== OAS1 – 2'-5'-oligoadenylate synthase 1, Sus scrofa ==

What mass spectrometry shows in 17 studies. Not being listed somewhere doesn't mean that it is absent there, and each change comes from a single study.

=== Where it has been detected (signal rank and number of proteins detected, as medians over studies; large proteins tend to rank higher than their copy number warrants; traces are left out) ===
jejunum (Sus scrofa domesticus with Porcine epidemic diarrhea virus) | #160 of 1300 (1 study)
jejunum | #180 of 1300 (1 study)
duodenum | #630 of 3500 (1 study)
skeletal muscle | #540 of 2100 (1 study)
heart left ventricle | #700 of 3500 (1 study)
lung | #990 of 6100 (1 study)
stomach fundus | #720 of 2400 (1 study)
endometrium | #1100 of 5100 (1 study)
right atrium | #1100 of 5200 (1 study)
left atrium | #1200 of 5200 (1 study)
left ventricle | #1300 of 5000 (1 study)
right ventricle | #1300 of 5000 (1 study)
jejunum | #1100 of 3500 (1 study)
adenohypophysis | #1100 of 2600 (1 study)
lung | #1100 of 2800 (2 studies, 280 to 2000)
stomach pylorus | #1300 of 3000 (1 study)
distal colon | #1400 of 3200 (1 study)
proximal colon | #1500 of 3500 (1 study)
heart | #1400 of 2400 (1 study)
liver | #2200 of 5600 (1 study)
caudate nucleus | #2300 of 5100 (1 study)
lung lower lobe | #1900 of 3200 (1 study)
lung upper lobe | #2000 of 2900 (1 study)
cecum | #2200 of 3500 (1 study)
ileum | #2200 of 3300 (1 study)
cerebral cortex | #2600 of 4600 (1 study)
longissimus dorsi muscle | #3000 of 5100 (1 study)
pituitary gland | #3400 of 6400 (1 study)

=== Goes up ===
cytosolic fraction of kidney from weaned piglets; antioxidant supplementation vs none, both on mycotoxin-contaminated diet: 2.9x (n=4)

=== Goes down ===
adenohypophysis of 6-month-old pigs; GHR knockout vs wild type: 1.9x (n=4)